IL27RA Interleukin-27 receptor subunit alpha, Homo sapiens

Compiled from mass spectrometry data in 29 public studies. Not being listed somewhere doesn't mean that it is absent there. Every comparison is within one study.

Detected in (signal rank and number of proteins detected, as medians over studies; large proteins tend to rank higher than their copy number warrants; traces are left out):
  OV231 cells [rank 3200 of 7200 (1 study)]
  HCT116 cells [rank 4100 of 8000 (2 studies, 3500 to 4800)]
  CD4+ T cells [rank 4400 of 7700 (2 studies, 3600 to 5300)]
  PC-3 cells [rank 5000 of 9000 (1 study)]
  OVCAR-3 cells [rank 4800 of 7300 (1 study)]
  fibroblasts [rank 5100 of 7600 (1 study)]
  COR-L24 cells [rank 5600 of 8500 (1 study)]

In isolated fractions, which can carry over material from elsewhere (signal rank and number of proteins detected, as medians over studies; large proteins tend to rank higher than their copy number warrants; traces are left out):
  MIA PaCa-2 cells, cell surface [rank 180 of 1300 (1 study)]
  plasma cells, cell surface [rank 410 of 3500 (1 study)]
  BJAB cells, cell surface [rank 250 of 940 (1 study)]
  PANC-1 cells, cell surface [rank 320 of 1400 (1 study)]
  L363 cells, cell surface [rank 750 of 3000 (1 study)]
  ARH-77 cells, cell surface [rank 730 of 2500 (1 study)]

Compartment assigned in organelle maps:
  plasma membrane [U2OS cells]

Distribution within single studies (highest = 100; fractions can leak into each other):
  endometrium cancer cell lines 100, soft tissue cancer cell lines 54, bone cancer cell lines 54, esophagus cancer cell lines 51, down to central nervous system cancer cell lines 23
  HCC1187 cells 100, HCC1937 cells 88, HCC70 cells 66, HCC1954 cells 58, down to SK-BR-3 cells 31
  SUM149PT cells 100, HCC1143 cells 75, BT-20 cells 55, HCC38 cells 48, down to CAL-51 cells 32
  MDA-MB-468 cells 100, HCC1937 cells 82, MDA-MB-453 cells 59, HCC1599 cells 58, down to BT-549 cells 49
  EBV B lymphoblastoid cells cell surface 100, REH cells cell surface 48, TOM-1 cells cell surface 41, RS4;11 cells cell surface 26, down to BEL-1 cells cell surface 15
  TALL-104 cells 100, CCRF-SB cells 82, COG-LL-317 cells 61, COG-LL-356h cells 52, down to Kasumi-9 cells 12

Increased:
  ITM2B knockdown vs control [migrasomes purified from human 786-O renal carcinoma cells]: 1.5× (n=3)
  DOT1L inhibitor plus EZH2 inhibitor vs DMSO [human OCI-Ly8 diffuse large B cell lymphoma cells]: 1.7× (n=4)
  tRNALeu(TAA) transfection vs no tRNA, both with 100 nM camptothecin [human TOV-112D ovarian cancer cells treated with transfection reagent]: 1.6× (n=3)

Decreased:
  Torin vs DMSO [cultured human cells (FamC set)]: 1.3× (n=4)
  venetoclax-azacitidine resistant subline vs parental [human HL-60 acute myeloid leukemia cells]: 2.3× (n=4)
  palbociclib (7 days) vs DMSO [serum-free culture medium of human MDA-MB-231 breast cancer cells]: 1.5× (n=3)
  LPS (4 h) vs untreated [human monocyte-derived dendritic cells differentiated in culture from blood monocytes]: 3.1× (n=5)
  RMC-7977 (24 h) vs DMSO [human PANC-1 pancreatic cancer cells]: 2.2× (n=3)
  compound T (48 h) vs DMSO [human PC3 cells]: quantified only in PC3 DMSO (n=3)
  hypoxia vs normoxia, both at pH 6.4 [human SW1222 colorectal cancer cells]: 3.2× (n=3)

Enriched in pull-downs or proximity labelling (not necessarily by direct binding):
  anti-PD-L1 proximity biotinylation pull-down vs IgG1 isotype control [streptavidin pull-downs of surface proximity-biotinylated proteins from human BLM melanoma cells]: 3.2× (n=3)
  biotinylated glycoproteins vs non-biotinylated background, TECPR2 mutant cells [cell surface of human 293T cells]: quantified only in MUT surface (n=4)
  TLR7 probe vs IgG control [streptavidin pull-downs of cell-surface proximity-labelled human MEL562 melanoma cells]: 63× (n=3)

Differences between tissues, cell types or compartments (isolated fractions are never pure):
  RS4;11 B-ALL cells vs EBV B lymphoblastoid cells [Homo sapiens cell surface]: 4× lower (n=3)